== Gallus gallus Uncharacterized protein (SLC25A12) ==

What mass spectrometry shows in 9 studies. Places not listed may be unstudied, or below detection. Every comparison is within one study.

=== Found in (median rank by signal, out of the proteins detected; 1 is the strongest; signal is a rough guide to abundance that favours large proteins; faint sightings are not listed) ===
- breast muscle | rank 200 of 840 (2 studies)
- chondrogenic micromass culture | rank 1000 of 5900 (1 study)
- brain | rank 1400 of 6300 (1 study)
- DT40 cells | rank 1600 of 5100 (2 studies, 1500 to 1700)
- bursa of Fabricius (Gallus gallus with Reticuloendotheliosis virus) | rank 1800 of 5600 (1 study)
- liver | rank 3400 of 5300 (1 study)

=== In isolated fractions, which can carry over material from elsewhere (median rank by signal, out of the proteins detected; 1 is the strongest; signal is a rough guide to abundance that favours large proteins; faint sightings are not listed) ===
- pectoralis major muscle, sarcoplasmic reticulum | rank 43 of 1700 (1 study)

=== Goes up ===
- day 15 vs day 1 of chondrogenic culture, in chondrogenic micromass cultures from chicken embryonic limb bud chondroprogenitor cells: 1.6x (n=3)
- day 6 vs day 1 of chondrogenic culture, in chondrogenic micromass cultures from chicken embryonic limb bud chondroprogenitor cells: 1.6x (n=3)